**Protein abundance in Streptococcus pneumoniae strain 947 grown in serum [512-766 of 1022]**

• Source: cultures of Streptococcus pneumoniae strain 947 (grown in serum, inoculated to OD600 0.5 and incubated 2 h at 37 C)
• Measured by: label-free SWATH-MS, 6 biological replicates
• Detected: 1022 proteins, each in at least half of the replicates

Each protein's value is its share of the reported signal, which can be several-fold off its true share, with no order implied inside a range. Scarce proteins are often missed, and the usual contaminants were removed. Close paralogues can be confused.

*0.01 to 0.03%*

| gene or accession | protein name |
| --- | --- |
| cca | CCA-adding enzyme |
| cinA | Putative competence-damage inducible protein |
| fabZ | 3-hydroxyacyl-[acyl-carrier-protein] dehydratase FabZ |
| ftsX | Cell division protein FtsX |
| gatD | Lipid II isoglutaminyl synthase (glutamine-hydrolyzing) subunit GatD |
| gmk | Guanylate kinase |
| guaC | GMP reductase |
| macP | Penicillin-binding protein 2a activator MacP |
| mreC | Cell shape-determining protein MreC |
| mutS2 | Endonuclease MutS2 |
| mutX | 8-oxo-dGTP diphosphatase |
| purM | Phosphoribosylformylglycinamidine cyclo-ligase |
| rsmA | Ribosomal RNA small subunit methyltransferase A |
| SPCG_2061 | N-acetyldiaminopimelate deacetylase |
| tmk | Thymidylate kinase |
| tsaD | tRNA N6-adenosine threonylcarbamoyltransferase |
| WP_000008792.1 | heavy metal translocating P-type ATPase |
| WP_000018169.1 | DNA mismatch repair protein HexB |
| WP_000022084.1 | purine-nucleoside phosphorylase |
| WP_000029866.1 | cysteine synthase A |
| WP_000031825.1 | recombinase family protein |
| WP_000037275.1 | DNA topoisomerase IV subunit B |
| WP_000039286.1 | mid-cell-anchored protein MapZ |
| WP_000054797.1 | LPXTG cell wall anchor domain-containing protein |
| WP_000058033.1 | ammonia-dependent NAD(+) synthetase |
| WP_000062219.1 | ABC transporter ATP-binding protein |
| WP_000066414.1 | accessory Sec system protein Asp2 |
| WP_000066720.1 | D-alanine--poly(phosphoribitol) ligase subunit 1 |
| WP_000068050.1 | F0F1 ATP synthase subunit epsilon |
| WP_000071389.1 | PolC-type DNA polymerase III |
| WP_000078846.1 | sortase |
| WP_000081011.1 | NAD(P)/FAD-dependent oxidoreductase |
| WP_000083614.1 | hypothetical protein |
| WP_000085660.1 | methionine ABC transporter ATP-binding protein |
| WP_000099025.1 | 5-(carboxyamino)imidazole ribonucleotide synthase |
| WP_000103697.1 | ABC transporter permease |
| WP_000109141.1 | 50S ribosomal protein L21 |
| WP_000116169.1 | UDP-N-acetylenolpyruvoylglucosamine reductase |
| WP_000121651.1 | HD domain-containing protein |
| WP_000129715.1 | cystathionine beta-lyase |
| WP_000132572.1 | hypothetical protein |
| WP_000136830.1 | SPFH domain-containing protein |
| WP_000140849.1 | NADPH-dependent oxidoreductase |
| WP_000140941.1 | amino acid ABC transporter ATP-binding protein |
| WP_000158637.1 | thymidylate synthase |
| WP_000158722.1 | cysteine hydrolase |
| WP_000159397.1 | 16S rRNA (cytosine(1402)-N(4))-methyltransferase RsmH |
| WP_000161400.1 | DegV family protein |
| WP_000162352.1 | Cof-type HAD-IIB family hydrolase |
| WP_000166701.1 | carbamoyl-phosphate synthase small subunit |
| WP_000171227.1 | alpha,alpha-phosphotrehalase |
| WP_000173729.1 | ABC transporter ATP-binding protein |
| WP_000177175.1 | threonine synthase |
| WP_000182412.1 | nucleoside-triphosphate diphosphatase |
| WP_000185298.1 | PTS mannose/fructose/sorbose transporter family subunit IID |
| WP_000185367.1 | hypothetical protein |
| WP_000189473.1 | amino acid ABC transporter ATP-binding protein |
| WP_000196555.1 | beta-galactosidase |
| WP_000206319.1 | TIGR01440 family protein |
| WP_000206761.1 | carboxymuconolactone decarboxylase family protein |
| WP_000212522.1 | LacI family DNA-binding transcriptional regulator |
| WP_000219356.1 | ABC transporter ATP-binding protein |
| WP_000220633.1 | amidophosphoribosyltransferase |
| WP_000222983.1 | ROK family protein |
| WP_000229096.1 | DEAD/DEAH box helicase |
| WP_000230664.1 | 3-deoxy-7-phosphoheptulonate synthase |
| WP_000231785.1 | M20/M25/M40 family metallo-hydrolase |
| WP_000239278.1 | LytR family transcriptional regulator |
| WP_000241398.1 | DJ-1 family protein |
| WP_000241719.1 | Gfo/Idh/MocA family oxidoreductase |
| WP_000251325.1 | beta-N-acetylhexosaminidase |
| WP_000255089.1 | LD-carboxypeptidase |
| WP_000259256.1 | rhodanese-like domain-containing protein |
| WP_000267261.1 | accessory Sec system translocase SecA2 |
| WP_000271489.1 | Holliday junction branch migration protein RuvA |
| WP_000275161.1 | rRNA maturation RNase YbeY |
| WP_000278879.1 | response regulator transcription factor |
| WP_000280935.1 | chromosome segregation protein SMC |
| WP_000283814.1 | DNA polymerase III subunit gamma/tau |
| WP_000285698.1 | transcription antiterminator |
| WP_000286563.1 | peptidoglycan bridge formation alanyltransferase MurM |
| WP_000288232.1 | tRNA (adenosine(37)-N6)-threonylcarbamoyltransferase complex ATPase subunit type 1 TsaE |
| WP_000291174.1 | accessory Sec system protein Asp1 |
| WP_000331928.1 | metal-sulfur cluster assembly factor |
| WP_000358228.1 | DNA replication initiation control protein YabA |
| WP_000360050.1 | HAD family hydrolase |
| WP_000360333.1 | MurR/RpiR family transcriptional regulator |
| WP_000362880.1 | sensor histidine kinase |
| WP_000371293.1 | DUF896 family protein |
| WP_000377893.1 | energy-coupling factor transporter transmembrane protein EcfT |
| WP_000379621.1 | KH domain-containing protein |
| WP_000386347.1 | MarR family transcriptional regulator |
| WP_000386622.1 | PTS beta-glucoside transporter subunit IIBCA |
| WP_000393823.1 | NUDIX hydrolase |
| WP_000401770.1 | bifunctional oligoribonuclease/PAP phosphatase NrnA |
| WP_000411218.1 | choline kinase |
| WP_000429299.1 | ribose-5-phosphate isomerase RpiA |
| WP_000432779.1 | alpha-mannosidase |
| WP_000453143.1 | Cof-type HAD-IIB family hydrolase |
| WP_000472965.1 | LPXTG cell wall anchor domain-containing protein |
| WP_000499438.1 | noncanonical pyrimidine nucleotidase, YjjG family |
| WP_000500038.1 | L-serine ammonia-lyase, iron-sulfur-dependent, subunit alpha |
| WP_000500194.1 | 1-acyl-sn-glycerol-3-phosphate acyltransferase |
| WP_000517379.1 | YtxH domain-containing protein |
| WP_000526345.1 | DEAD/DEAH box helicase |
| WP_000529017.1 | S8 family peptidase |
| WP_000532876.1 | YebC/PmpR family DNA-binding transcriptional regulator |
| WP_000554865.1 | aminodeoxychorismate synthase component I |
| WP_000558554.1 | ATP synthase F0 subunit B |
| WP_000569204.1 | ABC transporter ATP-binding protein |
| WP_000573197.1 |  |
| WP_000575596.1 | TatD family deoxyribonuclease |
| WP_000584852.1 | ABC transporter ATP-binding protein |
| WP_000590316.1 | UDP-N-acetylmuramoyl-L-alanyl-D-glutamate--L-lysine ligase |
| WP_000590970.1 | amino acid ABC transporter ATP-binding protein |
| WP_000593574.1 | Cof-type HAD-IIB family hydrolase |
| WP_000609607.1 | single-stranded DNA-binding protein |
| WP_000609886.1 | ribitol-5-phosphate dehydrogenase |
| WP_000615006.1 | phosphorylase |
| WP_000615767.1 | thioredoxin |
| WP_000616999.1 | PTS mannose/fructose/sorbose/N-acetylgalactosamine transporter subunit IIC |
| WP_000638907.1 | cysteine desulfurase |
| WP_000639577.1 | DUF1447 family protein |
| WP_000644605.1 | SP_1767 family glycosyltransferase |
| WP_000649422.1 | galactose mutarotase |
| WP_000654917.1 | ribonuclease R |
| WP_000658183.1 | phosphate starvation-inducible protein PhoH |
| WP_000659547.1 | MerR family transcriptional regulator |
| WP_000661009.1 | aminotransferase class I/II-fold pyridoxal phosphate-dependent enzyme |
| WP_000665619.1 | hypothetical protein |
| WP_000668272.1 | peptide cleavage/export ABC transporter |
| WP_000677525.1 | ABC transporter ATP-binding protein |
| WP_000689789.1 | 5'-methylthioadenosine/adenosylhomocysteine nucleosidase |
| WP_000691263.1 | ROK family protein |
| WP_000692438.1 | homoserine kinase |
| WP_000697960.1 | response regulator transcription factor |
| WP_000698434.1 | response regulator transcription factor |
| WP_000699488.1 | phosphopantothenate--cysteine ligase |
| WP_000700294.1 | pneumococcal-type histidine triad protein |
| WP_000705069.1 | recombination regulator RecX |
| WP_000705304.1 | DNA-protecting protein DprA |
| WP_000705419.1 | Asp-tRNA(Asn)/Glu-tRNA(Gln) amidotransferase subunit GatC |
| WP_000711402.1 | class I SAM-dependent RNA methyltransferase |
| WP_000724085.1 | zinc ABC transporter substrate-binding lipoprotein AdcA |
| WP_000724832.1 | UDP-N-acetylglucosamine--N-acetylmuramyl-(pentapeptide) pyrophosphoryl-undecaprenol N-acetylglucosamine transferase |
| WP_000725133.1 | hypothetical protein |
| WP_000727012.1 | CHAP domain-containing protein |
| WP_000732436.1 | bacteriocin-associated integral membrane family protein |
| WP_000737440.1 | low molecular weight phosphotyrosine protein phosphatase |
| WP_000743316.1 | gamma-glutamyl-gamma-aminobutyrate hydrolase family protein |
| WP_000744528.1 | zinc-binding lipoprotein AdcAII |
| WP_000747915.1 | AAA family ATPase |
| WP_000749594.1 | DUF4300 family protein |
| WP_000754546.1 | ABC transporter substrate-binding protein |
| WP_000759185.1 | amino acid ABC transporter substrate-binding protein |
| WP_000762621.1 | penicillin-binding protein |
| WP_000763464.1 | Cof-type HAD-IIB family hydrolase |
| WP_000771134.1 | N-acetylmuramoyl-L-alanine amidase family protein |
| WP_000773226.1 | DUF177 domain-containing protein |
| WP_000778714.1 | UDP-N-acetylmuramoyl-tripeptide--D-alanyl-D-alanine ligase |
| WP_000795130.1 | acetylxylan esterase |
| WP_000801941.1 | 16S rRNA (guanine(527)-N(7))-methyltransferase RsmG |
| WP_000805601.1 | 5-(carboxyamino)imidazole ribonucleotide mutase |
| WP_000815629.1 | magnesium transporter CorA family protein |
| WP_000848714.1 | bifunctional DnaQ family exonuclease/ATP-dependent helicase |
| WP_000850592.1 | DEAD/DEAH box helicase |
| WP_000852486.1 | replicative DNA helicase |
| WP_000859856.1 | multidrug efflux ABC transporter subunit PatB |
| WP_000861662.1 | UDP-N-acetylglucosamine--LPS N-acetylglucosamine transferase |
| WP_000887731.1 | cysteine desulfurase |
| WP_000889923.1 | ABC transporter ATP-binding protein |
| WP_000895292.1 | ABC transporter ATP-binding protein |
| WP_000910909.1 | hypothetical protein |
| WP_000914579.1 | 23S rRNA (uracil(1939)-C(5))-methyltransferase RlmD |
| WP_000919866.1 | D-alanyl-lipoteichoic acid biosynthesis protein DltD |
| WP_000943510.1 | glycoside hydrolase family 1 protein |
| WP_000952964.1 | threonine dehydratase |
| WP_000969454.1 | agmatine deiminase |
| WP_000998307.1 | peptide-methionine (R)-S-oxide reductase |
| WP_001002570.1 | ABC transporter ATP-binding protein |
| WP_001002615.1 | DUF2130 domain-containing protein |
| WP_001003001.1 | ribosome silencing factor |
| WP_001015779.1 | metallophosphoesterase |
| WP_001024075.1 | response regulator transcription factor |
| WP_001029883.1 | translation initiation factor IF-1 |
| WP_001036789.1 | DNA/RNA non-specific endonuclease |
| WP_001042857.1 | aminopeptidase P family protein |
| WP_001043002.1 | arginine repressor |
| WP_001085703.1 | 30S ribosomal protein S14 |
| WP_001085888.1 | aminoacyl-tRNA deacylase |
| WP_001090149.1 | tRNA preQ1(34) S-adenosylmethionine ribosyltransferase-isomerase QueA |
| WP_001096234.1 | DEAD/DEAH box helicase |
| WP_001099502.1 | 6,7-dimethyl-8-ribityllumazine synthase |
| WP_001105899.1 | ribosome maturation factor RimM |
| WP_001118963.1 | metallophosphoesterase |
| WP_001140359.1 | DUF4299 family protein |
| WP_001140412.1 | RidA family protein |
| WP_001145439.1 | LacI family transcriptional regulator |
| WP_001152888.1 | excinuclease ABC subunit UvrA |
| WP_001161990.1 | ribosome small subunit-dependent GTPase A |
| WP_001162130.1 | flavodoxin |
| WP_001166880.1 | 16S rRNA (cytidine(1402)-2'-O)-methyltransferase |
| WP_001173353.1 | acetyl-CoA carboxylase carboxyltransferase subunit beta |
| WP_001180421.1 | FtsX-like permease family protein |
| WP_001180970.1 | penicillin-binding protein |
| WP_001181378.1 | uridine kinase |
| WP_001196049.1 | hypothetical protein |
| WP_001199651.1 | phosphorylcholine transferase LicD |
| WP_001203672.1 | transcriptional repressor NrdR |
| WP_001217828.1 | glycerol dehydrogenase |
| WP_001218480.1 | SUF system NifU family Fe-S cluster assembly protein |
| WP_001244305.1 | lantibiotic biosynthesis protein |
| WP_001245377.1 | ABC transporter permease |
| WP_001265622.1 | 50S ribosomal protein L33 |
| WP_001266078.1 | tRNA (guanosine(46)-N7)-methyltransferase TrmB |
| WP_001269466.1 | aldo/keto reductase family oxidoreductase |
| WP_001269474.1 | metal ABC transporter ATP-binding protein |
| WP_001277417.1 | glutathione-dependent disulfide-bond oxidoreductase |
| WP_001284128.1 | phosphopantothenoylcysteine decarboxylase |
| WP_001285232.1 | tRNA guanosine(34) transglycosylase Tgt |
| WP_001287234.1 | class I SAM-dependent methyltransferase |
| WP_001288289.1 | pyruvate formate lyase-activating protein |
| WP_001808399.1 | DUF1149 family protein |
| WP_001808536.1 | DNA translocase FtsK |
| WP_001808637.1 | metallophosphoesterase |
| WP_001808720.1 | DNA-directed RNA polymerase subunit delta |
| WP_001808830.1 | Holliday junction resolvase RuvX |
| WP_001808836.1 | 50S ribosomal protein L36 |
| WP_001813535.1 | Holliday junction branch migration DNA helicase RuvB |
| WP_001813602.1 | hypothetical protein |
| WP_001813623.1 | 1,4-beta-N-acetylmuramidase |
| WP_001836192.1 | tetratricopeptide repeat protein |
| WP_001842537.1 | bifunctional 3,4-dihydroxy-2-butanone-4-phosphate synthase/GTP cyclohydrolase II |
| WP_001842564.1 | DNA topoisomerase IV subunit A |
| WP_001843933.1 | hypothetical protein |
| WP_001844398.1 | helix-turn-helix domain-containing protein |
| WP_001844476.1 | LacI family DNA-binding transcriptional regulator |
| WP_001866417.1 | DNA repair protein RecN |
| WP_010976459.1 | hydroxyethylthiazole kinase |
| WP_012386583.1 | phosphoribosylaminoimidazolesuccinocarboxamide synthase |
| WP_012386898.1 | bacteriocin-associated integral membrane family protein |
| WP_045605469.1 | bifunctional folylpolyglutamate synthase/dihydrofolate synthase |
| WP_073176637.1 | DNA repair protein RadA |
| WP_078063959.1 | DNA recombination protein RmuC |
| WP_078142395.1 | PTS sugar transporter subunit IIA |
| WP_078145245.1 | penicillin-binding protein 2 |
| WP_078158602.1 | endo-beta-N-acetylglucosaminidase |
| WP_097556756.1 | peptide chain release factor 2 |
| WP_127820889.1 | dihydropteroate synthase |
| WP_127820897.1 | D-alanyl-D-alanine carboxypeptidase |
| WP_127820906.1 | helicase-exonuclease AddAB subunit AddA |
| WP_127820920.1 | multidrug efflux ABC transporter subunit PatA |
| xpt | Xanthine phosphoribosyltransferase |

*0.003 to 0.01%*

| gene or accession | name |
| --- | --- |
| licC | Choline-phosphate cytidylyltransferase |
| WP_049778902.1 | peptidoglycan GlcNAc deacetylase |